## Proteome of the dichloromethane-degrading bacterium Hyphomicrobium sp. MC8b grown on dichloromethane or methanol (1 to 329 of 987)

Hyphomicrobium sp. MC8b is a facultatively methylotrophic bacterium that can use the industrial solvent dichloromethane or methanol as its sole carbon and energy source. Unlike the strongly conserved DcmA of other dichloromethane degraders, its dichloromethane dehalogenase proved highly divergent, which genome sequencing later confirmed. Cells were grown in mineral medium on either substrate, and whole-cell protein was analysed by shotgun mass spectrometry with spectral counting. Because the strain's genome was not yet available, peptides were matched to a merged database of predicted proteomes from 13 sequenced Hyphomicrobium strains, so each protein is named after its closest homologue in those genomes.

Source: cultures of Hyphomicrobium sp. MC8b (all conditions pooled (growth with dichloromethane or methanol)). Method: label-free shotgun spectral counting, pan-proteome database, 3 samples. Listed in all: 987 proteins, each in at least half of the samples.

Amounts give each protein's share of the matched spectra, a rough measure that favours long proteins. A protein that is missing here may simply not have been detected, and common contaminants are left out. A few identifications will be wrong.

- Chaperonin GroEL (groEL) [22000 ppm]
- DNA-directed RNA polymerase subunit beta (rpoB) [20000 ppm]
- Elongation factor Tu (tuf) [19000 ppm]
- Methanol dehydrogenase (Cytochrome) large subunit apoprotein (SAMN04488557_2193) [16000 ppm]
- 5,6,7,8-tetrahydromethanopterin hydro-lyase (HYPDE_31273) [15000 ppm]
- DNA-directed RNA polymerase subunit beta' (rpoC) [14000 ppm]
- ATP synthase subunit alpha (atpA) [13000 ppm]
- ATP synthase subunit beta (atpD) [10000 ppm]
- Citryl-CoA lyase (HYPDE_38943) [10000 ppm]
- Adenosylhomocysteinase (ahcY) [10000 ppm]
- Polyribonucleotide nucleotidyltransferase (pnp) [9900 ppm]
- 30S ribosomal protein S1 (SAMN04488557_0384) [9700 ppm]
- Lon protease (lon) [9600 ppm]
- Serine--glyoxylate aminotransferase (SAMN04488557_3114) [9100 ppm]
- Acyl-CoA dehydrogenase domain-containing protein (HYPDE_23628) [8900 ppm]
- Elongation factor G (fusA) [8900 ppm]
- Succinate--CoA ligase (sucD) [7100 ppm]
- Aldehyde dehydrogenase (SAMN04488557_0394) [7000 ppm]
- Chaperone protein DnaK (dnaK) [7000 ppm]
- Glutamine synthetase (SAMN04488557_1075) [7000 ppm]
- Propionyl-CoA carboxylase beta chain (SAMN04488557_1583) [6800 ppm]
- Chaperone protein ClpB (clpB) [6000 ppm]
- Small ribosomal subunit protein uS2 (rpsB) [5700 ppm]
- Serine hydroxymethyltransferase (glyA) [5600 ppm]
- Vitamin B12-dependent ribonucleotide reductase (SAMN04488557_1937) [5500 ppm]
- Alanine--tRNA ligase (alaS) [5500 ppm]
- Transcription termination/antitermination protein NusA (nusA) [5100 ppm]
- Ribonuclease E (rne) [5000 ppm]
- Two-component system, NtrC family, nitrogen regulation response regulator NtrX (SAMN04488557_4015) [5000 ppm]
- DNA-directed RNA polymerase subunit alpha (rpoA) [4800 ppm]
- RNA polymerase sigma factor RpoD (rpoD) [4700 ppm]
- Glutamate synthase (SAMN04488557_0569) [4600 ppm]
- Lactate dehydrogenase (SAMN04488557_2639) [4600 ppm]
- Succinate dehydrogenase flavoprotein subunit (SAMN04488557_3287) [4500 ppm]
- propionyl-CoA carboxylase (SAMN04488557_1054) [4400 ppm]
- Translation initiation factor IF-2 (infB) [4200 ppm]
- Formylmethanofuran dehydrogenase, subunit A (SAMN04488557_3754) [4200 ppm]
- Protein translocase subunit SecA (secA) [4100 ppm]
- Crotonyl-CoA carboxylase/reductase (SAMN04488557_0099) [4100 ppm]
- 2-oxoglutarate dehydrogenase E1 component (SAMN04488557_3219) [4000 ppm]
- Succinate--CoA ligase (sucC) [4000 ppm]
- Phosphoenolpyruvate carboxylase (SAMN04488557_3110) [3900 ppm]
- Large ribosomal subunit assembly factor BipA (bipA) [3800 ppm]
- ATP-dependent zinc metalloprotease FtsH (ftsH) [3800 ppm]
- Citrate synthase (SAMN04488557_2030) [3700 ppm]
- Phasin domain-containing protein (SAMN04488557_3323) [3700 ppm]
- Transcription termination factor Rho (rho) [3600 ppm]
- Beta-ketothiolase (HYPDE_37618) [3600 ppm]
- Methionine adenosyltransferase (SAMN04488557_3453) [3500 ppm]
- Small ribosomal subunit protein uS3 (rpsC) [3500 ppm]
- Formate--tetrahydrofolate ligase (fhs) [3300 ppm]
- Small ribosomal subunit protein uS5 (rpsE) [3300 ppm]
- Carbamoyl phosphate synthase large chain (carB) [3300 ppm]
- Inosine-5'-monophosphate dehydrogenase (guaB) [3200 ppm]
- Phosphoribosylformylglycinamidine synthase subunit PurL (purL) [3200 ppm]
- Two-component system, response regulator RegA (SAMN04488557_0031) [3200 ppm]
- ATP-dependent Clp protease ATP-binding subunit ClpX (clpX) [3200 ppm]
- Nucleoside diphosphate kinase (ndk) [3100 ppm]
- Phosphomannomutase / phosphoglucomutase (SAMN04488557_4163) [3100 ppm]
- ATP-dependent Clp protease ATP-binding subunit ClpA (SAMN04488557_0959) [3100 ppm]
- Two component transcriptional regulator, winged helix family (SAMN04488557_0409) [3000 ppm]
- Fructose-1,6-bisphosphatase (SAMN04488557_1551) [3000 ppm]
- Methylmalonyl-CoA mutase (HYPDE_36393) [3000 ppm]
- Small ribosomal subunit protein uS4 (rpsD) [3000 ppm]
- Leucine--tRNA ligase (leuS) [2900 ppm]
- Large ribosomal subunit protein bL19 (rplS) [2800 ppm]
- Small ribosomal subunit protein uS7 (rpsG) [2800 ppm]
- 3-oxoacyl-[acyl-carrier-protein] reductase /acetoacetyl-CoA reductase (SAMN04488557_2761) [2800 ppm]
- Cobaltochelatase subunit CobS (HYPDE_39008) [2700 ppm]
- DNA gyrase subunit B (gyrB) [2700 ppm]
- Beta sliding clamp (SAMN04488557_0021) [2700 ppm]
- Protein RecA (recA) [2700 ppm]
- HpcH/HpaI aldolase (HYPDE_30183) [2700 ppm]
- Isocitrate dehydrogenase (SAMN04488557_1173) [2700 ppm]
- Trigger factor (tig) [2600 ppm]
- ATP-dependent RNA helicase SUPV3L1/SUV3 (SAMN04488557_3139) [2600 ppm]
- Propionate CoA-transferase (SAMN04488557_2737) [2600 ppm]
- Large ribosomal subunit protein uL1 (rplA) [2600 ppm]
- DNA gyrase subunit A (gyrA) [2600 ppm]
- histidine kinase (SAMN04488557_1675) [2500 ppm]
- C-terminal processing peptidase-3. Serine peptidase. MEROPS family S41A (SAMN04488557_3628) [2500 ppm]
- 2-isopropylmalate synthase (leuA) [2500 ppm]
- Aconitate hydratase (SAMN04488557_3272) [2500 ppm]
- Enolase (eno) [2500 ppm]
- Cold-shock DNA-binding protein family (SAMN04488557_2673) [2400 ppm]
- K(+)-insensitive pyrophosphate-energized proton pump (hppA) [2400 ppm]
- Probable fructose-bisphosphate aldolase class 1 (SAMN04488557_0846) [2400 ppm]
- NAD(P) transhydrogenase subunit alpha part 1 (SAMN04488557_0613) [2400 ppm]
- Aspartate--tRNA(Asp/Asn) ligase (aspS) [2400 ppm]
- Dihydrolipoyllysine-residue succinyltransferase component of 2-oxoglutarate dehydrogenase complex (SAMN04488557_3218) [2300 ppm]
- Formate dehydrogenase alpha subunit (SAMN04488557_0828) [2300 ppm]
- Large ribosomal subunit protein uL11 (rplK) [2300 ppm]
- Isoleucine--tRNA ligase (ileS) [2300 ppm]
- Energy-dependent translational throttle protein EttA (ettA) [2300 ppm]
- Valine--tRNA ligase (valS) [2300 ppm]
- Oligoendopeptidase F (SAMN04488557_0610) [2300 ppm]
- Histone-like DNA-binding protein (HYPDE_22678) [2300 ppm]
- Elongation factor Ts (tsf) [2300 ppm]
- Ketol-acid reductoisomerase (NADP(+)) (ilvC) [2300 ppm]
- 3-isopropylmalate dehydrogenase (leuB) [2300 ppm]
- DNA topoisomerase 1 (topA) [2200 ppm]
- Glyceraldehyde-3-phosphate dehydrogenase (SAMN04488557_0847) [2200 ppm]
- Probable cytosol aminopeptidase (pepA) [2200 ppm]
- Methylene-tetrahydromethanopterin dehydrogenase (SAMN04488557_3875) [2200 ppm]
- Cobaltochelatase subunit CobT (SAMN04488557_3144) [2200 ppm]
- Co-chaperonin GroES (groES) [2200 ppm]
- Large ribosomal subunit protein uL13 (rplM) [2100 ppm]
- Large ribosomal subunit protein uL3 (rplC) [2100 ppm]
- Outer membrane protein assembly factor BamA (bamA) [2100 ppm]
- Adenylosuccinate synthetase (purA) [2100 ppm]
- Glyoxylate reductase (HYPDE_41643) [2100 ppm]
- Phospho-2-dehydro-3-deoxyheptonate aldolase (SAMN04488557_4138) [2100 ppm]
- UTP--glucose-1-phosphate uridylyltransferase (HYPDE_36903) [2100 ppm]
- Large ribosomal subunit protein uL2 (rplB) [2100 ppm]
- Carboxynorspermidine dehydrogenase (SAMN04488557_4188) [2000 ppm]
- Nitrogen regulatory protein P-II (SAMN04488557_3300) [2000 ppm]
- Acetyl-coenzyme A synthetase (acsA) [2000 ppm]
- DNA topoisomerase 4 subunit B (parE) [2000 ppm]
- Bacterial nucleoid protein Hbs (SAMN04488557_2084) [2000 ppm]
- FAD-dependent pyridine nucleotide-disulfide oxidoreductase (HYPDE_24413) [2000 ppm]
- Polyphosphate kinase (ppk) [2000 ppm]
- aspartate transaminase (SAMN04488557_0821) [2000 ppm]
- NADH-quinone oxidoreductase subunit F (SAMN04488557_2062) [2000 ppm]
- Electron transfer flavoprotein subunit alpha (SAMN04488557_3623) [2000 ppm]
- Aminobutyraldehyde dehydrogenase (SAMN04488557_2568) [2000 ppm]
- Arginine--tRNA ligase (argS) [1900 ppm]
- Pyruvate kinase (HYPDE_36823) [1900 ppm]
- Lysine--tRNA ligase (lysS) [1900 ppm]
- Large ribosomal subunit protein uL14 (rplN) [1900 ppm]
- Biotin carboxylase (SAMN04488557_2432) [1800 ppm]
- phosphoenolpyruvate--protein phosphotransferase (SAMN04488557_3643) [1800 ppm]
- GMP synthase [glutamine-hydrolyzing] (guaA) [1800 ppm]
- Small ribosomal subunit protein bS21 (rpsU) [1800 ppm]
- Putrescine aminotransferase (SAMN04488557_1909) [1800 ppm]
- NADH-quinone oxidoreductase subunit D (nuoD) [1800 ppm]
- Succinate dehydrogenase iron-sulfur subunit (sdhB) [1800 ppm]
- Small ribosomal subunit protein uS13 (rpsM) [1700 ppm]
- Adenylosuccinate lyase (SAMN04488557_1209) [1700 ppm]
- 3-isopropylmalate dehydratase large subunit (leuC) [1700 ppm]
- CTP synthase (pyrG) [1700 ppm]
- Large ribosomal subunit protein uL4 (rplD) [1700 ppm]
- L-erythro-3-methylmalyl-CoA dehydratase (SAMN04488557_3282) [1700 ppm]
- Large ribosomal subunit protein uL15 (rplO) [1700 ppm]
- Threonine--tRNA ligase (thrS) [1700 ppm]
- Sigma 54 interacting domain-containing protein (HYPDE_22778) [1700 ppm]
- Iron-regulated ABC transporter membrane component SufB (SAMN04488557_0942) [1600 ppm]
- Electron transfer flavoprotein subunit beta (SAMN04488557_3624) [1600 ppm]
- Argininosuccinate lyase (argH) [1600 ppm]
- Parvulin-like PPIase (SAMN04488557_3909) [1600 ppm]
- Phenylalanine--tRNA ligase beta subunit (pheT) [1600 ppm]
- ATP-dependent Clp protease proteolytic subunit (clpP) [1600 ppm]
- Small ribosomal subunit protein uS8 (rpsH) [1500 ppm]
- O-succinylhomoserine sulfhydrylase (metZ) [1500 ppm]
- Glutamate synthase (NADH) small subunit (SAMN04488557_0568) [1500 ppm]
- Enoyl-[acyl-carrier-protein] reductase (SAMN04488557_2115) [1500 ppm]
- 3-oxoacyl-[acyl-carrier-protein] reductase (SAMN04488557_3991) [1500 ppm]
- Glycerate 2-kinase (SAMN04488557_0603) [1500 ppm]
- Uncharacterized conserved protein, circularly permuted ATPgrasp superfamily (SAMN04488557_3098) [1500 ppm]
- Large ribosomal subunit protein uL10 (rplJ) [1500 ppm]
- Alpha-2-macroglobulin (SAMN04488557_0061) [1500 ppm]
- ATP synthase gamma chain (atpG) [1400 ppm]
- Cold-shock DNA-binding protein family (SAMN04488557_3855) [1400 ppm]
- NADH-quinone oxidoreductase (SAMN04488557_2061) [1400 ppm]
- Protein HflC (SAMN04488557_2655) [1400 ppm]
- Tetratricopeptide repeat-containing protein (SAMN04488557_2848) [1400 ppm]
- PQQ-dependent dehydrogenase, methanol/ethanol family (SAMN04488557_3747) [1400 ppm]
- Heterodimeric methylmalonyl-CoA mutase small subunit (SAMN04488557_0729) [1400 ppm]
- Tol-Pal system protein TolB (tolB) [1400 ppm]
- Peptide chain release factor 3 (prfC) [1400 ppm]
- Argininosuccinate synthase (argG) [1300 ppm]
- Aspartyl/glutamyl-tRNA(Asn/Gln) amidotransferase subunit B (gatB) [1300 ppm]
- Signal recognition particle protein (ffh) [1300 ppm]
- Nodulation protein E (SAMN04488557_4115) [1300 ppm]
- ATP-dependent protease ATPase subunit HslU (hslU) [1300 ppm]
- Polyhydroxyalkanoate synthesis repressor PhaR (SAMN04488557_2763) [1300 ppm]
- Glycine--tRNA ligase beta subunit (glyS) [1300 ppm]
- Fumarate hydratase class II (fumC) [1300 ppm]
- Malate dehydrogenase (mdh) [1300 ppm]
- Ribonuclease PH (rph) [1300 ppm]
- Elongation factor 4 (lepA) [1300 ppm]
- UDP-N-acetylglucosamine 1-carboxyvinyltransferase (murA) [1300 ppm]
- Cobalamin biosynthesis protein CobW (SAMN04488557_0513) [1300 ppm]
- Phosphoribosylaminoimidazole-succinocarboxamide synthase (purC) [1300 ppm]
- Peptidyl-dipeptidase Dcp (SAMN04488557_3270) [1200 ppm]
- Small ribosomal subunit protein uS10 (rpsJ) [1200 ppm]
- Aminotransferase (SAMN04488557_1553) [1200 ppm]
- Molybdopterin dinucleotide-binding region (HYPDE_31478) [1200 ppm]
- Parvulin-like PPIase (HYPDE_39098) [1200 ppm]
- 30S ribosomal protein S1 (rpsA) [1200 ppm]
- Small ribosomal subunit protein uS9 (rpsI) [1200 ppm]
- Helicase HerA-like C-terminal domain-containing protein (SAMN04488557_0730) [1200 ppm]
- Large ribosomal subunit protein bL9 (rplI) [1200 ppm]
- Large ribosomal subunit protein uL6 (rplF) [1200 ppm]
- Single-stranded DNA-binding protein (SAMN04488557_1131) [1200 ppm]
- Peptidyl-prolyl cis-trans isomerase (HYPDE_33783) [1200 ppm]
- Ribose-phosphate pyrophosphokinase (prs) [1200 ppm]
- enoyl-CoA hydratase (SAMN04488557_4121) [1200 ppm]
- Cell cycle response regulator CtrA (SAMN04488557_0803) [1200 ppm]
- Fe-S cluster assembly ATP-binding protein (SAMN04488557_0945) [1200 ppm]
- Succinyl-diaminopimelate desuccinylase (dapE) [1200 ppm]
- DEAD-box ATP-dependent RNA helicase RhpA (HYPDE_35323) [1200 ppm]
- Small ribosomal subunit protein uS17 (rpsQ) [1100 ppm]
- Adenylosuccinate lyase (HYPDE_33463) [1100 ppm]
- Glutathione synthetase (gshB) [1100 ppm]
- Large ribosomal subunit protein bL12 (rplL) [1100 ppm]
- DNA polymerase III subunit gamma/tau (dnaX) [1100 ppm]
- Protein HflK (HYPDE_23878) [1100 ppm]
- (R)-ethylmalonyl-CoA mutase (SAMN04488557_0097) [1100 ppm]
- Bifunctional protein PutA (HYPDE_35293) [1100 ppm]
- DNA-binding transcriptional regulator NtrC (ntrC) [1100 ppm]
- 3-hydroxyacyl-CoA dehydrogenase NAD-binding protein (HYPDE_40953) [1100 ppm]
- Alanine dehydrogenase (HYPDE_32958) [1100 ppm]
- Small ribosomal subunit protein uS15 (rpsO) [1100 ppm]
- Small ribosomal subunit protein uS19 (rpsS) [1100 ppm]
- Large ribosomal subunit protein bL17 (rplQ) [1100 ppm]
- DUF2541 domain-containing protein (SAMN04488557_3107) [1100 ppm]
- Glutamate--tRNA ligase (gltX) [1100 ppm]
- methylmalonate-semialdehyde dehydrogenase (CoA acylating) (SAMN04488557_1916) [1100 ppm]
- Outer membrane protein (SAMN04488557_1836) [1100 ppm]
- Histidinol dehydrogenase (hisD) [1100 ppm]
- Enoyl-[acyl-carrier-protein] reductase (SAMN04488557_3440) [1100 ppm]
- Protein translocase subunit SecD (secD) [1100 ppm]
- DNA polymerase I (polA) [1100 ppm]
- Small ribosomal subunit protein bS18 (rpsR) [1100 ppm]
- Ribosome-recycling factor (frr) [1100 ppm]
- Allosteric NADP-dependent malic enzyme (SAMN04488557_3471) [1100 ppm]
- Microcin C transport system substrate-binding protein (SAMN04488557_0467) [1100 ppm]
- Small ribosomal subunit protein bS6 (rpsF) [1100 ppm]
- UvrABC system protein A (uvrA) [1100 ppm]
- Helicase (HYPDE_38983) [1100 ppm]
- Large ribosomal subunit protein uL22 (rplV) [1100 ppm]
- 2OG-Fe(II) oxygenase superfamily protein (SAMN04488557_3222) [1100 ppm]
- CarD family transcriptional regulator (HYPDE_38968) [1100 ppm]
- Serine--tRNA ligase (serS) [1100 ppm]
- Acyl-coenzyme A dehydrogenase (fadE) [1100 ppm]
- Two-component response regulator (HYPDE_37073) [1100 ppm]
- Transcription termination/antitermination protein NusG (nusG) [1100 ppm]
- Sulfurtransferase (SAMN04488557_2105) [1100 ppm]
- UDP-3-O-acylglucosamine N-acyltransferase (lpxD) [1100 ppm]
- Thioredoxin (SAMN04488557_0397) [1100 ppm]
- 2,3,4,5-tetrahydropyridine-2,6-dicarboxylate N-succinyltransferase (dapD) [1100 ppm]
- Iron-sulfur cluster carrier protein (SAMN04488557_2739) [1100 ppm]
- Elongation factor P (efp) [1100 ppm]
- Large ribosomal subunit protein uL23 (rplW) [1000 ppm]
- Uncharacterized conserved protein GlcG, DUF336 family (SAMN04488557_3232) [1000 ppm]
- Formylmethanofuran--tetrahydromethanopterin formyltransferase (ffsA) [1000 ppm]
- Large ribosomal subunit protein uL5 (rplE) [1000 ppm]
- Elongation factor G (SAMN04488557_0824) [1000 ppm]
- Zinc protease (SAMN04488557_2613) [1000 ppm]
- Methionine synthase (SAMN04488557_4054) [1000 ppm]
- Small ribosomal subunit protein uS12 (rpsL) [1000 ppm]
- Glutamyl-tRNA(Gln) amidotransferase subunit A (gatA) [1000 ppm]
- Serine--glyoxylate aminotransferase (SAMN04488557_2637) [1000 ppm]
- NAD(P) transhydrogenase subunit beta (SAMN04488557_0615) [1000 ppm]
- Acetyl-coenzyme A carboxylase carboxyl transferase subunit alpha (accA) [1000 ppm]
- Probable periplasmic serine endoprotease DegP-like (HYPDE_23893) [1000 ppm]
- Malonyl CoA-acyl carrier protein transacylase (SAMN04488557_3990) [980 ppm]
- HemY protein (SAMN04488557_3499) [980 ppm]
- 4-hydroxy-tetrahydrodipicolinate synthase (dapA) [980 ppm]
- Acetyl-CoA C-acetyltransferase (SAMN04488557_4120) [980 ppm]
- Putative cytoplasmic protein (HYPDE_36638) [970 ppm]
- 3-oxoacyl-[acyl-carrier-protein] synthase 2 (HYPDE_30428) [970 ppm]
- Integration host factor subunit alpha (ihfA) [960 ppm]
- Mucoidy inhibitor MuiA family protein (SAMN04488557_0880) [950 ppm]
- Diaminopimelate decarboxylase (lysA) [950 ppm]
- Aspartokinase (SAMN04488557_3642) [950 ppm]
- Superoxide dismutase (SAMN04488557_0734) [950 ppm]
- Ureidoglycolate lyase (HYPDE_37693) [940 ppm]
- Succinate semialdehyde dehydrogenase (SAMN04488557_1913) [930 ppm]
- cysteine desulfurase (SAMN04488557_0947) [920 ppm]
- Do/DeqQ family serine protease (SAMN04488557_1597) [920 ppm]
- Adenylate kinase (adk) [920 ppm]
- Acetyl-coenzyme A carboxylase carboxyl transferase subunit beta (accD) [920 ppm]
- Ribonuclease R (rnr) [920 ppm]
- histidine kinase (SAMN04488557_4016) [920 ppm]
- Protein translocase subunit SecY (secY) [920 ppm]
- Trimethylamine monooxygenase (SAMN04488557_1893) [910 ppm]
- ATPase AAA (HYPDE_35463) [910 ppm]
- Predicted oxidoreductase (SAMN04488557_0075) [900 ppm]
- Transketolase (SAMN04488557_3742) [900 ppm]
- Large ribosomal subunit protein uL16 (rplP) [900 ppm]
- NADH dehydrogenase subunit E (SAMN04488557_2063) [900 ppm]
- SSD domain-containing protein (SAMN04488557_4145) [900 ppm]
- DNA topoisomerase 4 subunit A (parC) [900 ppm]
- Pyridoxine 5'-phosphate synthase (pdxJ) [900 ppm]
- Methenyltetrahydromethanopterin cyclohydrolase (mch) [890 ppm]
- Large ribosomal subunit protein bL25 (rplY) [890 ppm]
- DNA-binding transcriptional regulator NtrC (SAMN04488557_0609) [890 ppm]
- Glucans biosynthesis protein (SAMN04488557_0196) [890 ppm]
- Tryptophan--tRNA ligase (trpS) [890 ppm]
- cysteine synthase (SAMN04488557_3433) [890 ppm]
- Cold shock protein (Beta-ribbon, CspA family) (SAMN04488557_2406) [890 ppm]
- Electron transfer flavoprotein-ubiquinone oxidoreductase (HYPDE_37903) [890 ppm]
- Anthranilate synthase component 1 (trpE) [890 ppm]
- Putative ABC transport system permease protein (SAMN04488557_2896) [870 ppm]
- Electron transfer flavoprotein-ubiquinone oxidoreductase (SAMN04488557_2849) [870 ppm]
- Ribosome-binding ATPase YchF (ychF) [870 ppm]
- Uncharacterized conserved protein, DUF2126 family (SAMN04488557_3179) [860 ppm]
- Probable periplasmic serine endoprotease DegP-like (SAMN04488557_4199) [860 ppm]
- Histidine--tRNA ligase (hisS) [860 ppm]
- PqqA peptide cyclase (pqqE) [850 ppm]
- Small ribosomal subunit protein uS14 (rpsN) [850 ppm]
- Acyl-CoA synthetase (AMP-forming)/AMP-acid ligase II (SAMN04488557_3637) [840 ppm]
- NADH-quinone oxidoreductase subunit I (nuoI) [840 ppm]
- Large ribosomal subunit protein bL21 (rplU) [840 ppm]
- Peptidoglycan-associated lipoprotein (pal) [840 ppm]
- Isocitrate dehydrogenase (HYPDE_33618) [840 ppm]
- Dihydroorotase (SAMN04488557_0978) [840 ppm]
- Aspartate-semialdehyde dehydrogenase (asd) [840 ppm]
- LemA protein (SAMN04488557_3482) [840 ppm]
- Large ribosomal subunit protein bL33 (rpmG) [840 ppm]
- Formate dehydrogenase beta subunit (SAMN04488557_0829) [840 ppm]
- Transcription elongation factor GreA (greA) [830 ppm]
- Family 5 extracellular solute-binding protein (HYPDE_37418) [810 ppm]
- Exopolyphosphatase / guanosine-5'-triphosphate,3'-diphosphate pyrophosphatase (SAMN04488557_2819) [810 ppm]
- GTPase Der (der) [810 ppm]
- Signal peptidase I (HYPDE_34148) [810 ppm]
- 2-oxoglutarate dehydrogenase E1 component (sucA) [810 ppm]
- Cytochrome P450 (HYPDE_37808) [810 ppm]
- (2S)-methylsuccinyl-CoA dehydrogenase (SAMN04488557_0101) [810 ppm]
- Uncharacterized protein (SAMN04488557_1813) [810 ppm]
- Methionine--tRNA ligase (metG) [810 ppm]
- Replicative DNA helicase (SAMN04488557_3983) [800 ppm]
- NYN domain-containing protein (SAMN04488557_2760) [800 ppm]
- dCTP deaminase (SAMN04488557_0044) [780 ppm]
- Putative spermidine/putrescine transport system substrate-binding protein (SAMN04488557_2572) [780 ppm]
- Short-chain dehydrogenase/reductase SDR (HYPDE_31058) [780 ppm]
- Translation initiation factor IF-1 (infA) [780 ppm]
- 2,3-bisphosphoglycerate-dependent phosphoglycerate mutase (gpmA) [780 ppm]

Values are each protein's share of all assigned spectra, pooled across both growth conditions, not absolute amounts. Besides chaperonins, elongation factors, RNA polymerase and ATP synthase, the list is rich in one-carbon metabolism: methanol dehydrogenase, the formaldehyde-activating tetrahydromethanopterin hydro-lyase and formylmethanofuran dehydrogenase oxidise C1 units, while serine hydroxymethyltransferase, serine–glyoxylate aminotransferase and phosphoenolpyruvate carboxylase belong to the serine cycle of carbon assimilation. Crotonyl-CoA carboxylase/reductase and propionyl-CoA carboxylase point to the ethylmalonyl-CoA pathway that regenerates glyoxylate in such methylotrophs. Spectral counts scale with protein length, which is one reason large proteins such as the RNA polymerase beta subunits rank so high.